== N-Lactoylhistidine ==

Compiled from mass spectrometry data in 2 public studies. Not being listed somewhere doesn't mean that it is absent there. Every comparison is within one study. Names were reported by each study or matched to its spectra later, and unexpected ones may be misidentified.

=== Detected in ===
- skeletal muscle (Bos taurus); 1 study
- stomach contents (Mus musculus); 1 study
- proximal small intestine contents (Mus musculus); 1 study
- mid small intestine contents (Mus musculus); 1 study
- distal small intestine contents (Mus musculus); 1 study
- colon contents (Mus musculus); 1 study

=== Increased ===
- amoxicillin vs vehicle [luminal contents of the cecum of C57BL/6 mice]: 26x (n=6)
- amoxicillin vs vehicle [luminal contents of the colon of C57BL/6 mice]: 11x (n=5)